**Homo sapiens GJA4 Gap junction alpha-4 protein**

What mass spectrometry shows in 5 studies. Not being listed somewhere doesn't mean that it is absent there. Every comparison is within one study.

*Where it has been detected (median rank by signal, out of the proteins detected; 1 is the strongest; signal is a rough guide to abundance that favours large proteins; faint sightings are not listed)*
iPSC-derived endothelial cells — #1600 of 6700 (1 study)
coronary artery endothelial cells — #2600 of 4800 (1 study)
anterior lens capsule — #3400 of 5500 (1 study)
HUVEC — #4800 of 8500 (1 study)
aortic endothelial cells — #5400 of 8600 (1 study)
cardiac endothelial cells — #5600 of 8400 (1 study)

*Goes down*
tissue-engineered human veins | reconditioning with whole blood vs decellularized | 2.8-fold (n=15)